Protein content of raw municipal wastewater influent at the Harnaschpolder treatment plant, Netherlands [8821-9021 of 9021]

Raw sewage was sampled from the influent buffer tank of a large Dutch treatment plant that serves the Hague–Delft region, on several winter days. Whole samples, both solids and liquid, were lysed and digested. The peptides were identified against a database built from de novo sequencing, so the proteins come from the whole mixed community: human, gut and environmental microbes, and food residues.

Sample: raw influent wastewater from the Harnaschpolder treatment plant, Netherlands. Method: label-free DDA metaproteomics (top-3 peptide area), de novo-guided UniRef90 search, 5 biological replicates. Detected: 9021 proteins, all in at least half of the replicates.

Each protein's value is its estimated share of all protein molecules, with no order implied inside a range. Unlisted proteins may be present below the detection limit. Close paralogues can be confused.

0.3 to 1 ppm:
A0A0E2GPC2 (Long-chain-fatty-acid--CoA ligase); A0A0U5NQW2 (Elongation factor Tu); A0A134BZL5 (SusD family protein); A0A143B6P4 (Glyceraldehyde-3-phosphate dehydrogenase); A0A143Y719 (Solute-binding protein family 3/N-terminal domain-containing protein); A0A1H3J8P7 (Elongation factor G); A0A1H7IXG1 (Acetyl-CoA acetyltransferase); A0A1H7WVC1 (Flagellin).
A0A1V2LVL2 (Reverse rubrerythrin-1); A0A1Y4HUU4 (Pseudouridine synthase); A0A291TET1 (Maltoporin); A0A2A5C2Y2 (Elongation factor Tu); A0A2E8T708 (Chaperonin GroEL); A0A2G2HFW2 (Elongation factor G); A0A2M7FS92 (Phasin (PHA-granule associated protein)); A0A316P8X8 (Pyruvate phosphate dikinase).
A0A352GRV0 (Triosephosphate isomerase); A0A373NCN7 (Carbohydrate ABC transporter substrate-binding protein); A0A3C0ZX45 (3-hydroxybutyryl-CoA dehydrogenase); A0A3D1KF72 (Chaperonin GroEL); A0A3D1ZQU7 (Polyribonucleotide nucleotidyltransferase); A0A3D5VSZ2 (Ketol-acid reductoisomerase (NADP(+))); A0A3Q7HGX8 (Actin) from Solanum lycopersicum; A0A417R2T5 (Carbon monoxide dehydrogenase).
A0A417VN95 (Chaperonin GroEL); A0A494TEL6 (Putative rhodanese-related sulfurtransferase (Multiple rhodanese domains)); A0A4Q0ZWG4 (2-methylisocitrate lyase); A0A4S3FL78 (Large ribosomal subunit protein uL1); A0A6L9HK62 (Class II fructose-1 6-bisphosphate aldolase); A0A6P1KLN0 (Aconitate hydratase B); A0A6P2EJD7 (Chaperonin GroEL); A0A7G8VZN1 (Phasin family protein).
A0A7T0PXH4 (Immunglobulin heavy chain variable region) from Homo sapiens; A0A7W0RWB1 (D-ribose ABC transporter substrate-binding protein); A0A7X8QK06 (Multifunctional fusion protein); A0A916BUM3 (Triosephosphate isomerase); A0A928FMY1 (Glutamate dehydrogenase); A0A932L0Y4 (Chaperonin GroEL); A0A940AEN8 (3-hydroxyacyl-CoA dehydrogenase family protein); A0A950K406 (Elongation factor Tu).
A0A9D8NHJ0 (L-arabinose isomerase); A0A9E5ZSC4 (Citrate synthase); A0A9X3GJ50 (Chaperonin GroEL); A0AAD2Y7L7 (Guanosine pentaphosphate synthetase I/polyribonucleotide nucleotidyltransferase); A6GV31 (Elongation factor Tu); AC731_018975 (Cytochrome C) [A0A127KA85] from Thauera humireducens; acnB (Aconitate hydratase B) [A0A7D7QD95] from Nostoc edaphicum; adhE (Aldehyde-alcohol dehydrogenase) [A0A923LBA2] from Anaerosacchariphilus hominis.
ald1 (Long-chain-aldehyde dehydrogenase) [A0A2R8AHX3] from Aliiroseovarius pelagivivens; atpA (ATP synthase subunit alpha) [A0A6B0TIQ1] from Oceanomicrobium pacificus; C0099_09540 (Beta-ketoacyl-ACP reductase) [A0A2I6S7C2] from Pseudazoarcus pumilus; carB (Carbamoyl-phosphate synthase (Glutamine-hydrolyzing) large subunit) [A0A9D1GFX0] from Candidatus Caccoplasma intestinavium; ccoO (Cytochrome c oxidase CcoNOPQ cbb3-type membrane-bound monoheme cytochrome c subunit II) [A0A6M8ENV0] from Arcobacter acticola; cdhC (CO-methylating acetyl-CoA synthase) [A0A7Y0EL41] from Clostridium muellerianum; CE91St7_06630 (SusD/RagB family nutrient-binding outer membrane lipoprotein) [A0A0K2HFU7] from Phocaeicola dorei; CHR53_27625 (Glutamate dehydrogenase) [A0A3T0I5P6] from Neobacillus mesonae.
CKB (Creatine kinase B-type) [P12277] from Homo sapiens; CRV04_01405 (Large ribosomal subunit protein uL3) [A0A4Q0XT10] from Candidatus Marinarcus aquaticus; DFQ45_10116 (Isocitrate lyase) [A0A4R6U0N5] from Thiopseudomonas denitrificans; DNK49_19830 (Cytochrome c1) [A0A323URA9] from Parazoarcus communis; DW703_15575 (Flagellin) [A0A414LXQ6] from Agathobacter rectalis; E2562_036744 (Cupin type-1 domain-containing protein) [A0A6G1DSF8] from Oryza meyeriana; EDC17_102513 (Dihydrolipoamide acetyltransferase component of pyruvate dehydrogenase complex) [A0A4R3VYW3] from Sphingobacterium alimentarium; eno (Enolase) [A0M568] from Christiangramia forsetii.
eno (Enolase) [A0A8J3AFK4] from Galliscardovia ingluviei; EXU28_05175 (DcaP-like protein) [A0A4Q7AHY6] from Acinetobacter wuhouensis; F960_02847 (DNA-binding protein HU-beta) [N8ZNR5] from Acinetobacter gerneri; fdhA (Formate dehydrogenase N alpha subunit selenocysteine-containing) [A0A6M8EX45] from Arcobacter acticola; fla (Flagellin) [P80583] from Clostridium tyrobutyricum; flaD (Flagellin) [A0A173UGP0] from Agathobacter rectalis; fucA_1 (L-fuculose phosphate aldolase) [B0NGC8] from Clostridium scindens; fusA (Elongation factor G) [A0A1L3JDX8] from Sphingorhabdus lutea.
fusA (Elongation factor G) [A0A078KQQ4] from [Clostridium] cellulosi; FWILDA_LOCUS368 (Iron-sulfur cluster biogenesis chaperone, mitochondrial) [A0A9W4S9U7] from Funneliformis geosporum; FYJ72_05520 (TonB-dependent receptor) [A0A6I2U0Y3] from Segatella copri; gap (Glyceraldehyde-3-phosphate dehydrogenase) [A0A926EF92] from Zhenhengia yiwuensis; gap (Glyceraldehyde-3-phosphate dehydrogenase) [A0A9E8SEK3] from Lacinutrix neustonica; gdhA (Glutamate dehydrogenase) [A0A1E3ANC6] from Eisenbergiella tayi; glnN (Glutamine synthetase) [F9DFS2] from Prevotella pallens; gpsI (Polyribonucleotide nucleotidyltransferase) [D1NVK9] from Bifidobacterium gallicum.
GR170_17335 (Aldehyde dehydrogenase family protein) [A0A6L7G6N5] from Pseudooceanicola albus; groEL (Chaperonin GroEL) [D9R6W8] from Lacrimispora saccharolytica; groEL (Chaperonin GroEL) [A0A1M4U656] from Lactonifactor longoviformis; groEL (Chaperonin GroEL) [A0A198WWW5] from Moraxella catarrhalis; GX576_14230 (Cytochrome c1) [A0A7X7LYJ1] from Thauera phenolivorans; H8790_00040 (ABC transporter substrate-binding protein) [A0A7G9B4K7] from Oscillibacter hominis; H8Z83_08750 (Acetyl-CoA acetyltransferase) [A0A923S797] from Dysosmobacter segnis; H9791_05915 (Pseudouridine synthase) [A0A9E2KH29] from Candidatus Bacteroides intestinipullorum.
H9807_00195 (Pseudouridine synthase) [A0A9D2KD78] from Candidatus Bacteroides merdavium; H9819_08380 (Pseudouridine synthase) [A0A9D2CXQ2] from Candidatus Bacteroides merdipullorum; hcp (Hydroxylamine reductase) [A0A9D9N763] from Candidatus Scybalomonas excrementavium; hflB (ATP-dependent zinc metalloprotease FtsH) [A0A6L6GGL4] from Acinetobacter faecalis; HMPREF1064_04171 (SusD/RagB family nutrient-binding outer membrane lipoprotein) [I9QFU5] from Phocaeicola dorei; htpG (Molecular chaperone HtpG) [A0A507ZDI6] from Haloflavibacter putidus; I4MFN2 (Polyribonucleotide nucleotidyltransferase); IAA06_15270 (Elongation factor Tu) [A0A9D2RXA5] from Candidatus Blautia faecavium.
J0N901 (Glyceraldehyde-3-phosphate dehydrogenase); JCM15093_984 (TonB-dependent receptor) [A0A069D087] from Bacteroides graminisolvens; JEQ12_014359 (IF rod domain-containing protein) [A0A836AAD1] from Ovis aries; K0HME0 (Elongation factor G); katA (Catalase) [A0A347TI33] from Malaciobacter marinus; mdh (Malate dehydrogenase) [A0A2T5IZ21] from Agitococcus lubricus; MYH4 (Myosin-4) [Q9Y623] from Homo sapiens; ndk (Nucleoside diphosphate kinase) [Q4K6U5] from Pseudomonas fluorescens.
nrdA (Vitamin B12-dependent ribonucleotide reductase) [V5VGK0] from Acinetobacter baumannii; oprF (OmpA family protein) [I4K4T0] from Pseudomonas lactis; PBR_2478 (NifU homolog involved in Fe-S cluster formation) [D8DZB8] from Segatella baroniae; pckA (Phosphoenolpyruvate carboxykinase (ATP)) [A0A1A9AUD0] from Plesiomonas shigelloides; pckA (Phosphoenolpyruvate carboxykinase (ATP)) [A0A9X2EHU3] from Sphingomicrobium sediminis; pckG (Phosphoenolpyruvate carboxykinase) [E9T738] from Prescottella equi; pgk (Phosphoglycerate kinase) [A0A174XA08] from Hungatella hathewayi; pnp (Polyribonucleotide nucleotidyltransferase) [A0A2U2MQH7] from Bifidobacterium catulorum.
pnp (Polyribonucleotide nucleotidyltransferase) [U1SC95] from Alloscardovia omnicolens; pnp (Polyribonucleotide nucleotidyltransferase) [A0A133P1J9] from Gardnerella vaginalis; pnp (Polyribonucleotide nucleotidyltransferase) [A9BNB8] from Delftia acidovorans; pnp (Polyribonucleotide nucleotidyltransferase) [A4XYD6] from Ectopseudomonas mendocina; pnp (Polyribonucleotide nucleotidyltransferase) [A0A143Z1X8] from Trichococcus ilyis; prpC (Citrate synthase) [A0A1T5B6A6] from Malaciobacter marinus; purA (Adenylosuccinate synthetase) [A0A6C2CZP3] from Zoogloea oleivorans; purC (Phosphoribosylaminoimidazole-succinocarboxamide synthase) [A0A5C8GI01] from Prevotella brunnea.
pyk (Pyruvate kinase) [Q8G5M1] from Bifidobacterium longum; Q12B65 (Phasin); R6PTQ0 (Fructose-1 6-bisphosphate aldolase class II); R6QMJ1 (Elongation factor Tu); rplA (Large ribosomal subunit protein uL1) [A0ZZZ6] from Bifidobacterium adolescentis; rplA (Large ribosomal subunit protein uL1) [A0A345D7T4] from Ephemeroptericola cinctiostellae; rplS (Large ribosomal subunit protein bL19) [N6YZF2] from Thauera phenylacetica; rpoA (DNA-directed RNA polymerase subunit alpha) [A6T3H8] from Janthinobacterium sp..
rpoC (DNA-directed RNA polymerase subunit beta') [A7ZUK2] from Escherichia coli; rpoC (DNA-directed RNA polymerase subunit beta') [A0A6C2CPK1] from Zoogloea oleivorans; rpsC (Small ribosomal subunit protein uS3) [A0A9D2ZUQ1] from Candidatus Avibacteroides avistercoris; rpsD (Small ribosomal subunit protein uS4) [A0A4Y4D1P7] from Zoogloea ramigera; rpsS (Small ribosomal subunit protein uS19) [A0A0J1IDY6] from Niallia circulans; SAMN02745725_00131 (Flagellin) [A0A1M6A720] from Pseudobutyrivibrio xylanivorans; SAMN04488559_10583 (Pyruvate dehydrogenase E1 component subunit beta) [A0A1H9RV02] from Isobaculum melis; SAMN05421659_104140 (Flagellin) [A0A1I0P3Q4] from [Clostridium] fimetarium.
SAMN05660841_02680 (Dihydrolipoamide acetyltransferase component of pyruvate dehydrogenase complex) [A0A1T5EP66] from Sphingobacterium nematocida; sucD (Succinate--CoA ligase) [A0A3M3WGG0] from Pseudomonas syringae; TanjilG_32393 (Conglutin alpha 2) [F5B8V7] from Lupinus angustifolius; tsf (Elongation factor Ts) [A0A143Y3R6] from Trichococcus ilyis; tuf (Elongation factor Tu) [B1HMZ0] from Lysinibacillus sphaericus; UniRef100_UPI000C07BADB (catalase); UniRef100_UPI0015B75B76 (co-chaperone GroES); UniRef100_UPI001F4063E9 (SusD/RagB family nutrient-binding outer membrane lipoprotein).
UniRef100_UPI002AA8B1E9 (TonB-dependent receptor); UniRef90_UPI0002C865AC (Chaperone protein DnaK); UniRef90_UPI00040E918B (ATP-dependent chaperone ClpB); UniRef90_UPI00082BEDCA (TRAP transporter substrate-binding protein); UniRef90_UPI000BA2D48E (acetyl-CoA C-acetyltransferase); UniRef90_UPI000C24B957 (aldehyde dehydrogenase); UniRef90_UPI000E26A895 (type I glyceraldehyde-3-phosphate dehydrogenase); UniRef90_UPI000E3024E0 (ATP-dependent chaperone ClpB).
UniRef90_UPI0013795012 (phasin family protein); UniRef90_UPI0013D33C12 (pseudouridine synthase); UniRef90_UPI0013D3D903 (pseudouridine synthase); UniRef90_UPI0018DE730A (polyribonucleotide nucleotidyltransferase); UniRef90_UPI001923974E (DNA-directed RNA polymerase subunit beta'); UniRef90_UPI001984BBB9 (SusC/RagA family TonB-linked outer membrane protein); UniRef90_UPI001B41DAB6 (TIGR01841 family phasin); UniRef90_UPI001BFEEBF7 (MW05 light chain).
UniRef90_UPI001C6E3825 (translation elongation factor Ts); UniRef90_UPI001D019E27 (D-ribose ABC transporter substrate-binding protein); UniRef90_UPI001D02B5B2 (elongation factor Tu); UniRef90_UPI002237A451 (succinate dehydrogenase flavoprotein subunit); UniRef90_UPI0023A8AA94 (elongation factor Tu); UniRef90_UPI0023D2BE32 (pseudouridine synthase); UniRef90_UPI00260585B7 (pseudouridine synthase); UniRef90_UPI00260CF3BE (thiamine pyrophosphate-dependent enzyme).
UniRef90_UPI00273BFFDA (outer membrane protein transport protein); UniRef90_UPI002804BFFA (ABC transporter substrate-binding protein); UniRef90_UPI002A97E690 (TPM domain-containing protein); UniRef90_UPI002D0BA6AA (porin); UniRef90_UPI002D1EFC3C (outer membrane protein Omp38); UniRef90_UPI002D1FBBE2 (TonB-dependent siderophore receptor); UniRef90_UPI002D7F0A06 (fucose isomerase); UniRef90_UPI002E76A385 (extracellular solute-binding protein).
UniRef90_UPI002FC9E45A (type I secretion protein); UniRef90_UPI002FDD145E (flagellin); uxaC (Uronate isomerase) [D1PYJ2] from Hallella bergensis; xylA (Xylose isomerase) [A0A9D2A611] from Candidatus Bacteroides merdipullorum.

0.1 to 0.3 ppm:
A0A0D9V5Z4 (RING-type E3 ubiquitin transferase) from Leersia perrieri; A0A0D9V5Z5 (Cupin type-1 domain-containing protein) from Leersia perrieri; A0A1I4CVL9 (Fructose-bisphosphate aldolase class II); A0A2Z4WBW8 (Chaperonin GroEL); AC731_004610 (Acyl-CoA dehydrogenase) from Thauera humireducens; BACDOR_02260 (TonB-dependent receptor plug domain-containing protein) from Phocaeicola dorei; dapD (2,3,4,5-tetrahydropyridine-2,6-dicarboxylate N-succinyltransferase) from Acinetobacter baylyi; fusA (Elongation factor G) from Bifidobacterium adolescentis; glgP (Alpha-glucan phosphorylase) from Prevotella amnii; LOC123408950 (Cupin type-1 domain-containing protein) from Hordeum vulgare; lpdA (Dihydrolipoyl dehydrogenase) from Phytopseudomonas daroniae; pgi (Glucose-6-phosphate isomerase) from Anaerostipes hadrus; rpoC (DNA-directed RNA polymerase subunit beta') from Desulfuromonas thiophila; UniRef100_UPI0021B3EF57 (major outer membrane protein); UniRef100_UPI0021B4034B (major outer membrane protein); UniRef100_UPI0024DE2DA4 (major outer membrane protein); UniRef100_UPI002739A8E4 (major outer membrane protein); UniRef90_UPI0018AADB63 (polyribonucleotide nucleotidyltransferase); UniRef90_UPI0021B4034B (major outer membrane protein); xylA (Xylose isomerase) from Bacteroides fragilis.

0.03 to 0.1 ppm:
hcp (Hydroxylamine reductase) [A0A4R2EW69].